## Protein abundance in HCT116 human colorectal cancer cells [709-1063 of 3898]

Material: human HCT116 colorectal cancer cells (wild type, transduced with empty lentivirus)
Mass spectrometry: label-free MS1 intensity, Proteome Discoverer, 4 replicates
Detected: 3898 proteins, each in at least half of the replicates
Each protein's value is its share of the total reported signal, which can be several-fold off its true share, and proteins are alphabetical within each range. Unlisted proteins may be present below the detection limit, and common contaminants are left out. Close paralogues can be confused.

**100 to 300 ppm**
Uncharacterized protein (A0A096LPI6)
Cathepsin D (A0A1B0GU03)
ATP-binding cassette sub-family D member 3 (ABCD3) [P28288]
ATP-binding cassette sub-family E member 1 (ABCE1) [P61221]
ATP-binding cassette sub-family F member 2 (ABCF2) [Q9UG63]
Costars family protein ABRACL (ABRACL) [Q9P1F3]
Medium-chain specific acyl-CoA dehydrogenase, mitochondrial (ACADM) [P11310]
Apoptotic chromatin condensation inducer in the nucleus (ACIN1) [Q9UKV3]
Cytoplasmic aconitate hydratase (ACO1) [P21399]
Low molecular weight phosphotyrosine protein phosphatase (ACP1) [P24666]
Fatty acid CoA ligase Acsl3 (ACSL3) [O95573]
Double-stranded RNA-specific adenosine deaminase (ADAR) [P55265]
Adipogenesis regulatory factor (ADIRF) [Q15847]
Adenylosuccinate lyase (ADSL) [P30566]
Adenylosuccinate synthetase isozyme 2 (ADSS2) [P30520]
Alkyldihydroxyacetonephosphate synthase, peroxisomal (AGPS) [O00116]
Apoptosis-inducing factor 1, mitochondrial (AIFM1) [O95831]
Adenylate kinase isoenzyme 1 (AK1) [P00568]
Aldo-keto reductase family 1 member A1 (AKR1A1) [P14550]
Alpha-aminoadipic semialdehyde dehydrogenase (ALDH7A1) [P49419]
4-trimethylaminobutyraldehyde dehydrogenase (ALDH9A1) [P49189]
Annexin A7 (ANXA7) [P20073]
AP-2 complex subunit alpha-1 (AP2A1) [O95782]
AP-3 complex subunit beta-1 (AP3B1) [O00203]
AP-3 complex subunit delta-1 (AP3D1) [O14617]
Adipocyte plasma membrane-associated protein (APMAP) [Q9HDC9]
Coatomer subunit delta (ARCN1) [P48444]
ADP-ribosylation factor 5 (ARF5) [P84085]
ADP-ribosylation factor-like protein 1 (ARL1) [P40616]
Actin-related protein 2/3 complex subunit 2 (ARPC2) [O15144]
Actin-related protein 2/3 complex subunit 4 (ARPC4) [P59998]
ATPase family AAA domain-containing protein 3A (ATAD3A) [Q9NVI7]
Sodium/potassium-transporting ATPase subunit beta-3 (ATP1B3) [P54709]
ATP synthase F(1) complex subunit gamma, mitochondrial (ATP5F1C) [P36542]
ATP synthase peripheral stalk subunit b, mitochondrial (ATP5PB) [P24539]
V-type proton ATPase catalytic subunit A (ATP6V1A) [P38606]
V-type proton ATPase subunit B, brain isoform (ATP6V1B2) [P21281]
BAG family molecular chaperone regulator 2 (BAG2) [O95816]
Large proline-rich protein BAG6 (BAG6) [P46379]
BRCA2 and CDKN1A-interacting protein (BCCIP) [Q9P287]
Bcl-2-associated transcription factor 1 (BCLAF1) [Q9NYF8]
Ribosome biogenesis protein BMS1 homolog (BMS1) [Q14692]
Transcription factor BTF3 homolog 4 (BTF3L4) [Q96K17]
Carbonic anhydrase 2 (CA2) [P00918]
Macrophage-capping protein (CAPG) [P40121]
F-actin-capping protein subunit alpha-2 (CAPZA2) [P47755]
Cysteine--tRNA ligase, cytoplasmic (CARS1) [P49589]
Calpastatin (CAST) [P20810]
Catalase (CAT) [P04040]
Caveolae-associated protein 1 (CAVIN1) [Q6NZI2]
Chromobox protein homolog 1 (CBX1) [P83916]
PAT complex subunit CCDC47 (CCDC47) [Q96A33]
Coiled-coil domain-containing protein 86 (CCDC86) [Q9H6F5]
Calcium homeostasis endoplasmic reticulum protein (CHERP) [Q8IWX8]
Anamorsin (CIAPIN1) [Q6FI81]
Cold-inducible RNA-binding protein (CIRBP) [Q14011]
Cytoskeleton-associated protein 4 (CKAP4) [Q07065]
Creatine kinase U-type, mitochondrial (CKMT1A) [P12532]
Chloride intracellular channel protein 4 (CLIC4) [Q9Y696]
ATP-dependent clpX-like chaperone, mitochondrial (CLPX) [O76031]
Clustered mitochondria protein homolog (CLUH) [O75153]
UMP-CMP kinase (CMPK1) [P30085]
Cytosolic non-specific dipeptidase (CNDP2) [Q96KP4]
Catechol O-methyltransferase (COMT) [P21964]
Coatomer subunit epsilon (COPE) [O14579]
Coatomer subunit zeta-1 (COPZ1) [P61923]
Cytochrome c oxidase subunit 7A2, mitochondrial (COX7A2) [P14406]
Cleavage and polyadenylation specificity factor subunit 6 (CPSF6) [Q16630]
Casein kinase II subunit alpha (CSNK2A1) [P68400]
Casein kinase II subunit beta (CSNK2B) [P67870]
Cleavage stimulation factor subunit 2 (CSTF2) [P33240]
Catenin delta-1 (CTNND1) [O60716]
CTP synthase 1 (CTPS1) [P17812]
Cytochrome c (CYCS) [P99999]
Cytoplasmic FMR1-interacting protein 1 (CYFIP1) [Q7L576]
Dynactin subunit 1 (DCTN1) [Q14203]
L-xylulose reductase (DCXR) [Q7Z4W1]
ATP-dependent RNA helicase DDX18 (DDX18) [Q9NVP1]
ATP-dependent RNA helicase DDX39A (DDX39A) [O00148]
Probable ATP-dependent RNA helicase DDX47 (DDX47) [Q9H0S4]
Probable ATP-dependent RNA helicase DDX6 (DDX6) [P26196]
DNA fragmentation factor subunit alpha (DFFA) [O00273]
Exosome complex exonuclease RRP44 (DIS3) [Q9Y2L1]
H/ACA ribonucleoprotein complex subunit DKC1 (DKC1) [O60832]
DnaJ homolog subfamily A member 3, mitochondrial (DNAJA3) [Q96EY1]
DnaJ homolog subfamily B member 11 (DNAJB11) [Q9UBS4]
DnaJ homolog subfamily C member 9 (DNAJC9) [Q8WXX5]
Dynamin-1-like protein (DNM1L) [O00429]
Dynamin-2 (DNM2) [P50570]
5-hydroxymethyl-dUMP N-hydrolase (DNPH1) [O43598]
Dipeptidyl peptidase 3 (DPP3) [Q9NY33]
Dihydropyrimidinase-related protein 2 (DPYSL2) [Q16555]
Developmentally-regulated GTP-binding protein 1 (DRG1) [Q9Y295]
Destrin (DSTN) [P60981]
Deoxyuridine 5'-triphosphate nucleotidohydrolase, mitochondrial (DUT) [P33316]
Dynein light chain 2, cytoplasmic (DYNLL2) [Q96FJ2]
Enoyl-CoA hydratase, mitochondrial (ECHS1) [P30084]
Enoyl-CoA delta isomerase 1, mitochondrial (ECI1) [P42126]
Proteasome adapter and scaffold protein ECM29 (ECPAS) [Q5VYK3]
Enhancer of mRNA-decapping protein 4 (EDC4) [Q6P2E9]
Polycomb protein EED (EED) [O75530]
Interferon-induced, double-stranded RNA-activated protein kinase (EIF2AK2) [P19525]
Eukaryotic translation initiation factor 3 subunit J (EIF3J) [O75822]
Eukaryotic translation initiation factor 3 subunit K (EIF3K) [Q9UBQ5]
Eukaryotic initiation factor 4A-II (EIF4A2) [Q14240]
Eukaryotic translation initiation factor 4B (EIF4B) [P23588]
Eukaryotic translation initiation factor 5 (EIF5) [P55010]
ELAV-like protein 1 (ELAVL1) [Q15717]
Elongin-C (ELOC) [Q15369]
Enolase-phosphatase E1 (ENOPH1) [Q9UHY7]
Protein 4.1 (EPB41) [P11171]
Band 4.1-like protein 2 (EPB41L2) [O43491]
Ephrin type-A receptor 2 (EPHA2) [P29317]
ERO1-like protein alpha (ERO1A) [Q96HE7]
Endoplasmic reticulum resident protein 29 (ERP29) [P30040]
RNA-binding protein EWS (EWSR1) [Q01844]
FAS-associated factor 2 (FAF2) [Q96CS3]
Protein FAM3C (FAM3C) [Q92520]
Protocadherin Fat 1 (FAT1) [Q14517]
NADPH:adrenodoxin oxidoreductase, mitochondrial (FDXR) [P22570]
Peptidyl-prolyl cis-trans isomerase FKBP5 (FKBP5) [Q13451]
Filamin-C (FLNC) [Q14315]
Far upstream element-binding protein 3 (FUBP3) [Q96I24]
Ras GTPase-activating protein-binding protein 2 (G3BP2) [Q9UN86]
UDP-glucose 4-epimerase (GALE) [Q14376]
Galactokinase (GALK1) [P51570]
Glycine cleavage system H protein, mitochondrial (GCSH) [P23434]
Gem-associated protein 4 (GEMIN4) [P57678]
ATPase GET3 (GET3) [O43681]
Glyoxalase domain-containing protein 4 (GLOD4) [Q9HC38]
Glutaredoxin-1 (GLRX) [P35754]
Glutaredoxin-3 (GLRX3) [O76003]
Guanine nucleotide-binding protein G(i) subunit alpha-2 (GNAI2) [P04899]
Nucleolar GTP-binding protein 2 (GNL2) [Q13823]
Guanine nucleotide-binding protein-like 3 (GNL3) [Q9BVP2]
Glucosamine-6-phosphate deaminase 1 (GNPDA1) [P46926]
Glutamate-rich WD repeat-containing protein 1 (GRWD1) [Q9BQ67]
Tumor protein D52 (H0YC42)
Hydroxyacyl-coenzyme A dehydrogenase, mitochondrial (HADH) [Q16836]
Trifunctional enzyme subunit beta, mitochondrial (HADHB) [P55084]
Histone acetyltransferase type B catalytic subunit (HAT1) [O14929]
Hexokinase-1 (HK1) [P19367]
HLA class I histocompatibility antigen, C alpha chain (HLA-C) [P10321]
High mobility group protein B2 (HMGB2) [P26583]
Heterogeneous nuclear ribonucleoprotein A/B (HNRNPAB) [Q99729]
Heterogeneous nuclear ribonucleoprotein U-like protein 1 (HNRNPUL1) [Q9BUJ2]
Hypoxanthine-guanine phosphoribosyltransferase (HPRT1) [P00492]
Heat shock factor-binding protein 1 (HSBP1) [O75506]
Heat shock 70 kDa protein 4L (HSPA4L) [O95757]
E3 ubiquitin-protein ligase HUWE1 (HUWE1) [Q7Z6Z7]
Isoleucine--tRNA ligase, mitochondrial (IARS2) [Q9NSE4]
Insulin-degrading enzyme (IDE) [P14735]
Isocitrate dehydrogenase [NADP] cytoplasmic (IDH1) [O75874]
Isocitrate dehydrogenase [NAD] subunit alpha, mitochondrial (IDH3A) [P50213]
Insulin-like growth factor 2 mRNA-binding protein 2 (IGF2BP2) [Q9Y6M1]
Interleukin-18 (IL18) [Q14116]
Integrin alpha-2 (ITGA2) [P17301]
Inositol 1,4,5-trisphosphate-gated calcium channel ITPR3 (ITPR3) [Q14573]
KOW domain-containing protein (J3QQQ9)
Importin subunit alpha-4 (KPNA3) [O00505]
Importin subunit alpha-3 (KPNA4) [O00629]
LIM and SH3 domain protein 1 (LASP1) [Q14847]
Protein ERGIC-53 (LMAN1) [P49257]
Lipopolysaccharide-responsive and beige-like anchor protein (LRBA) [P50851]
Leucine-rich repeat-containing protein 47 (LRRC47) [Q8N1G4]
Leucine-rich repeat flightless-interacting protein 1 (LRRFIP1) [Q32MZ4]
Putative RNA-binding protein Luc7-like 2 (LUC7L2) [Q9Y383]
Cell growth-regulating nucleolar protein (LYAR) [Q9NX58]
Acyl-protein thioesterase 2 (LYPLA2) [O95372]
Mitogen-activated protein kinase 1 (MAPK1) [P28482]
MARCKS-related protein (MARCKSL1) [P49006]
Methionine aminopeptidase 1 (METAP1) [P53582]
Large ribosomal subunit protein uL11m (MRPL11) [Q9Y3B7]
Small ribosomal subunit protein mS22 (MRPS22) [P82650]
mRNA turnover protein 4 homolog (MRTO4) [Q9UKD2]
DNA mismatch repair protein Msh2 (MSH2) [P43246]
Mitochondrial carrier homolog 2 (MTCH2) [Q9Y6C9]
Protein LYRIC (MTDH) [Q86UE4]
Monofunctional C1-tetrahydrofolate synthase, mitochondrial (MTHFD1L) [Q6UB35]
Bifunctional methylenetetrahydrofolate dehydrogenase/cyclohydrolase, mitochondrial (MTHFD2) [P13995]
Myeloid-derived growth factor (MYDGF) [Q969H8]
MYG1 exonuclease (MYG1) [Q9HB07]
Unconventional myosin-VI (MYO6) [Q9UM54]
N-alpha-acetyltransferase 10 (NAA10) [P41227]
Nucleosome assembly protein 1-like 4 (NAP1L4) [Q99733]
Condensin complex subunit 1 (NCAPD2) [Q15021]
NADH dehydrogenase [ubiquinone] 1 alpha subcomplex subunit 5 (NDUFA5) [Q16718]
NADH dehydrogenase [ubiquinone] iron-sulfur protein 3, mitochondrial (NDUFS3) [O75489]
NADH dehydrogenase [ubiquinone] flavoprotein 2, mitochondrial (NDUFV2) [P19404]
Na(+)/H(+) exchange regulatory cofactor NHE-RF1 (NHERF1) [O14745]
MKI67 FHA domain-interacting nucleolar phosphoprotein (NIFK) [Q9BYG3]
Notchless protein homolog 1 (NLE1) [Q9NVX2]
Neurolysin, mitochondrial (NLN) [Q9BYT8]
Nucleolar and coiled-body phosphoprotein 1 (NOLC1) [Q14978]
BOS complex subunit NOMO2 (NOMO2) [Q5JPE7]
NAD(P)H dehydrogenase [quinone] 1 (NQO1) [P15559]
Nucleobindin-2 (NUCB2) [P80303]
NudC domain-containing protein 1 (NUDCD1) [Q96RS6]
Cleavage and polyadenylation specificity factor subunit 5 (NUDT21) [O43809]
Nuclear pore glycoprotein p62 (NUP62) [P37198]
Protein O-GlcNAcase (OGA) [O60502]
2-oxoglutarate dehydrogenase complex component E1 (OGDH) [Q02218]
Ubiquitin thioesterase OTUB1 (OTUB1) [Q96FW1]
Polyadenylate-binding protein 4 (PABPC4) [Q13310]
Polyadenylate-binding protein 2 (PABPN1) [Q86U42]
Platelet-activating factor acetylhydrolase IB subunit beta (PAFAH1B1) [P43034]
Platelet-activating factor acetylhydrolase IB subunit alpha2 (PAFAH1B2) [P68402]
Polyadenylate-binding protein-interacting protein 2 (PAIP2) [Q9BPZ3]
Serine/threonine-protein kinase PAK 2 (PAK2) [Q13177]
Bifunctional 3'-phosphoadenosine 5'-phosphosulfate synthase 1 (PAPSS1) [O43252]
Lymphokine-activated killer T-cell-originated protein kinase (PBK) [Q96KB5]
Protein-L-isoaspartate(D-aspartate) O-methyltransferase (PCMT1) [P22061]
28 kDa heat- and acid-stable phosphoprotein (PDAP1) [Q13442]
Programmed cell death protein 10 (PDCD10) [Q9BUL8]
Phosducin-like protein 3 (PDCL3) [Q9H2J4]
Pyruvate dehydrogenase E1 component subunit alpha, somatic form, mitochondrial (PDHA1) [P08559]
Pyruvate dehydrogenase E1 component subunit beta, mitochondrial (PDHB) [P11177]
[Pyruvate dehydrogenase [acetyl-transferring]]-phosphatase 1, mitochondrial (PDP1) [Q9P0J1]
HCG2044781 (PEDS1-UBE2V1) [I3L0A0]
Pescadillo homolog (PES1) [O00541]
Phosphoribosylformylglycinamidine synthase (PFAS) [O15067]
Prefoldin subunit 5 (PFDN5) [Q99471]
Prefoldin subunit 6 (PFDN6) [O15212]
ATP-dependent 6-phosphofructokinase, liver type (PFKL) [P17858]
ATP-dependent 6-phosphofructokinase, muscle type (PFKM) [P08237]
Phosphoglucomutase-1 (PGM1) [P36871]
Phosphopentomutase (PGM2) [Q96G03]
Phosphoacetylglucosamine mutase (PGM3) [O95394]
Membrane-associated progesterone receptor component 1 (PGRMC1) [O00264]
Phosphorylase b kinase regulatory subunit alpha, skeletal muscle isoform (PHKA1) [P46020]
Phosphoinositide 3-kinase regulatory subunit 4 (PIK3R4) [Q99570]
Urokinase plasminogen activator surface receptor (PLAUR) [Q03405]
Plastin-3 (PLS3) [P13797]
Mitochondrial-processing peptidase subunit beta (PMPCB) [O75439]
Pinin (PNN) [Q9H307]
DNA-directed RNA polymerases I and III subunit RPAC1 (POLR1C) [O15160]
Ribonucleases P/MRP protein subunit POP1 (POP1) [Q99575]
Amidophosphoribosyltransferase (PPAT) [Q06203]
Peptidyl-prolyl cis-trans isomerase D (PPID) [Q08752]
Protein phosphatase methylesterase 1 (PPME1) [Q9Y570]
Serine/threonine-protein phosphatase 2A 55 kDa regulatory subunit B alpha isoform (PPP2R2A) [P63151]
Serine/threonine-protein phosphatase 4 regulatory subunit 3A (PPP4R3A) [Q6IN85]
Peroxiredoxin-4 (PRDX4) [Q13162]
Ribose-phosphate pyrophosphokinase 1 (PRPS1) [P60891]
Phosphoserine aminotransferase (PSAT1) [Q9Y617]
Proteasome subunit alpha type-1 (PSMA1) [P25786]
Proteasome subunit alpha type-3 (PSMA3) [P25788]
Proteasome subunit beta type-2 (PSMB2) [P49721]
Proteasome subunit beta type-3 (PSMB3) [P49720]
Proteasome subunit beta type-5 (PSMB5) [P28074]
Proteasome subunit beta type-6 (PSMB6) [P28072]
26S proteasome non-ATPase regulatory subunit 4 (PSMD4) [P55036]
26S proteasome non-ATPase regulatory subunit 5 (PSMD5) [Q16401]
26S proteasome non-ATPase regulatory subunit 6 (PSMD6) [Q15008]
Peptidyl-tRNA hydrolase 2, mitochondrial (PTRH2) [Q9Y3E5]
Pseudouridylate synthase 7 homolog (PUS7) [Q96PZ0]
Ras-related protein Rab-14 (RAB14) [P61106]
Ras-related protein Rab-5C (RAB5C) [P51148]
Ras-related protein Rab-6A (RAB6A) [P20340]
RNA-binding protein Raly (RALY) [Q9UKM9]
RNA-binding protein 3 (RBM3) [P98179]
RNA-binding protein 39 (RBM39) [Q14498]
Radixin (RDX) [P35241]
Reticulophagy regulator 3 (RETREG3) [Q86VR2]
Replication factor C subunit 4 (RFC4) [P35249]
Regulator of G-protein signaling 10 (RGS10) [O43665]
RNA-binding protein RO60 (RO60) [P10155]
Large ribosomal subunit protein eL15 (RPL15) [P61313]
Ribosomal protein eL22-like (RPL22L1) [Q6P5R6]
Large ribosomal subunit protein eL29 (RPL29) [P47914]
Large ribosomal subunit protein eL34 (RPL34) [P49207]
Large ribosomal subunit protein uL29 (RPL35) [P42766]
Large ribosomal subunit protein eL38 (RPL38) [P63173]
Ribosomal RNA processing protein 1 homolog B (RRP1B) [Q14684]
Protein S100-A11 (S100A11) [P31949]
Protein S100-A4 (S100A4) [P26447]
Succinate dehydrogenase [ubiquinone] flavoprotein subunit, mitochondrial (SDHA) [P31040]
SEC23-interacting protein (SEC23IP) [Q9Y6Y8]
Septin-7 (SEPTIN7) [Q16181]
Serpin B5 (SERPINB5) [P36952]
Serpin B6 (SERPINB6) [P35237]
Serpin B9 (SERPINB9) [P50453]
Splicing factor 3B subunit 4 (SF3B4) [Q15427]
Sideroflexin-1 (SFXN1) [Q9H9B4]
SH3 domain-binding glutamic acid-rich-like protein 3 (SH3BGRL3) [Q9H299]
Endophilin-A2 (SH3GL1) [Q99961]
Neutral amino acid transporter B(0) (SLC1A5) [Q15758]
Solute carrier family 2, facilitated glucose transporter member 1 (SLC2A1) [P11166]
STE20-like serine/threonine-protein kinase (SLK) [Q9H2G2]
SWI/SNF-related matrix-associated actin-dependent regulator of chromatin subfamily A member 5 (SMARCA5) [O60264]
Gamma-synuclein (SNCG) [O76070]
U5 small nuclear ribonucleoprotein 40 kDa protein (SNRNP40) [Q96DI7]
U1 small nuclear ribonucleoprotein 70 kDa (SNRNP70) [P08621]
U2 small nuclear ribonucleoprotein A' (SNRPA1) [P09661]
Small nuclear ribonucleoprotein-associated proteins B and B' (SNRPB) [P14678]
Small nuclear ribonucleoprotein G (SNRPG) [P62308]
SNW domain-containing protein 1 (SNW1) [Q13573]
Protein SON (SON) [P18583]
Signal recognition particle subunit SRP54 (SRP54) [P61011]
Signal recognition particle subunit SRP68 (SRP68) [Q9UHB9]
Signal recognition particle subunit SRP72 (SRP72) [O76094]
Signal recognition particle receptor subunit alpha (SRPRA) [P08240]
Signal recognition particle receptor subunit beta (SRPRB) [Q9Y5M8]
Serine/arginine repetitive matrix protein 1 (SRRM1) [Q8IYB3]
Serrate RNA effector molecule homolog (SRRT) [Q9BXP5]
Serine/arginine-rich splicing factor 6 (SRSF6) [Q13247]
Single-stranded DNA-binding protein, mitochondrial (SSBP1) [Q04837]
Translocon-associated protein subunit delta (SSR4) [P51571]
Succinate--CoA ligase [GDP-forming] subunit beta, mitochondrial (SUCLG2) [Q96I99]
Protein SGT1 homolog (SUGT1) [Q9Y2Z0]
Small ubiquitin-related modifier 2 (SUMO2) [P61956]
Transcription elongation factor SPT6 (SUPT6H) [Q7KZ85]
Symplekin (SYMPK) [Q92797]
TAR DNA-binding protein 43 (TARDBP) [Q13148]
Tubulin-specific chaperone A (TBCA) [O75347]
FAST kinase domain-containing protein 4 (TBRG4) [Q969Z0]
Testin (TES) [Q9UGI8]
Transferrin receptor protein 1 (TFRC) [P02786]
Thyroid hormone receptor-associated protein 3 (THRAP3) [Q9Y2W1]
Mitochondrial import inner membrane translocase subunit TIM44 (TIMM44) [O43615]
Tropomodulin-3 (TMOD3) [Q9NYL9]
Mitochondrial import receptor subunit TOM20 homolog (TOMM20) [Q15388]
Mitochondrial import receptor subunit TOM22 homolog (TOMM22) [Q9NS69]
Mitochondrial import receptor subunit TOM70 (TOMM70) [O94826]
Translin (TSN) [Q15631]
Pre-rRNA-processing protein TSR1 homolog (TSR1) [Q2NL82]
Tubulin beta-3 chain (TUBB3) [Q13509]
Twinfilin-1 (TWF1) [Q12792]
Thioredoxin reductase 1, cytoplasmic (TXNRD1) [Q16881]
SUMO-activating enzyme subunit 2 (UBA2) [Q9UBT2]
Ubiquitin-like modifier-activating enzyme 6 (UBA6) [A0AVT1]
Ubiquitin-conjugating enzyme E2 D3 (UBE2D3) [P61077]
SUMO-conjugating enzyme UBC9 (UBE2I) [P63279]
(E3-independent) E2 ubiquitin-conjugating enzyme (UBE2O) [Q9C0C9]
Ubiquitin-conjugating enzyme E2 S (UBE2S) [Q16763]
Ubiquilin-1 (UBQLN1) [Q9UMX0]
E3 ubiquitin-protein ligase UBR4 (UBR4) [Q5T4S7]
Ubiquitin carboxyl-terminal hydrolase isozyme L5 (UCHL5) [Q9Y5K5]
UDP-glucose 6-dehydrogenase (UGDH) [O60701]
UTP--glucose-1-phosphate uridylyltransferase (UGP2) [Q16851]
E3 ubiquitin-protein ligase UHRF1 (UHRF1) [Q96T88]
Uridine 5'-monophosphate synthase (UMPS) [P11172]
Protein unc-45 homolog A (UNC45A) [Q9H3U1]
Regulator of nonsense transcripts 1 (UPF1) [Q92900]
Ubiquitin carboxyl-terminal hydrolase 10 (USP10) [Q14694]
Ubiquitin carboxyl-terminal hydrolase 14 (USP14) [P54578]
U3 small nucleolar RNA-associated protein 14 homolog A (UTP14A) [Q9BVJ6]
Vesicle-associated membrane protein-associated protein B/C (VAPB) [O95292]
Non-selective voltage-gated ion channel VDAC3 (VDAC3) [Q9Y277]
Ribosome biogenesis protein WDR12 (WDR12) [Q9GZL7]
WD repeat-containing protein 3 (WDR3) [Q9UNX4]
Xaa-Pro aminopeptidase 1 (XPNPEP1) [Q9NQW7]
Exportin-5 (XPO5) [Q9HAV4]
Zinc finger CCCH domain-containing protein 15 (ZC3H15) [Q8WU90]
Zyxin (ZYX) [Q15942]